== Staphylococcus aureus sdcS, Sodium-dependent dicarboxylate transporter SdcS ==

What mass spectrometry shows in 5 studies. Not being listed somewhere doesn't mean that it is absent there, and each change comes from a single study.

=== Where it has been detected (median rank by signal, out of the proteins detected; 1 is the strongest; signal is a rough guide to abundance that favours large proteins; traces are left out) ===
  cultured cells	no. 1000 of 1600 (3 studies, 830 to 1300)

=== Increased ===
  Staphylococcus aureus USA300 JE2 strains grown in Mueller-Hinton broth; monensin-resistant mutant 2 vs susceptible parent strain: 1.7x (n=2)
  cells of Staphylococcus aureus USA300 LAC grown in TSB; 16 h vs 3 h of growth: quantified only in 16 h (n=4)

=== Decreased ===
  Staphylococcus aureus USA300 Lac (JE2) cells; 6 µM L15 (5 h) vs DMSO: 3.2x (n=4)